== Schizosaccharomyces pombe G-patch domain-containing protein C1486.03 (SPAC1486.03c) ==

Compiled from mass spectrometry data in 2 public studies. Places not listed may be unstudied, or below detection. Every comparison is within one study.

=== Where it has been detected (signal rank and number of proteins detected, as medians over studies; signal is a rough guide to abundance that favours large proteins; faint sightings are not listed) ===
cultured cells [rank 2300 of 3600 (1 study)]

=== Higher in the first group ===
phosphate-free medium for 8 h vs before starvation, in Schizosaccharomyces pombe whole-cell lysates: 1.3x
phosphate-free medium for 12 h vs before starvation, in Schizosaccharomyces pombe whole-cell lysates: 1.5x
phosphate-free medium for 24 h vs before starvation, in Schizosaccharomyces pombe whole-cell lysates: 1.9x